# CLEC4E, C-type lectin domain family 4 member E, Homo sapiens

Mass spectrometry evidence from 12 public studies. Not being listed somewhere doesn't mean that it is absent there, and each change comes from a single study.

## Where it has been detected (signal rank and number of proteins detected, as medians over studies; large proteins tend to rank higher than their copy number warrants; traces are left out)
  monocyte-derived macrophages  #2400 of 5000 (2 studies)
  neutrophils  #1800 of 2800 (1 study)
  blood neutrophils  #2500 of 4200 (6 studies, 1300 to 3100)

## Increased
  human iPSC-derived macrophages (KOLF2 line) differentiated in culture | LPS (24 h) vs unstimulated | 3.2-fold (n=3)
  in vitro polarized macrophages derived from blood monocytes of healthy donors | M1 polarization (LPS + IFN-gamma) vs M2 polarization (IL-4 + IL-13) | quantified only in M1 macrophages (n=3)

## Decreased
  primary human kidney proximal tubular epithelial cells (hTECs) expanded in culture | TGF-β for 48 h (samples labelled tgfb_1ug) vs untreated | 1.4-fold (n=3)
  primary human kidney proximal tubular epithelial cells (hTECs) expanded in culture | TGF-β for 48 h (samples labelled tgfb_2ug) vs untreated | 1.4-fold (n=3)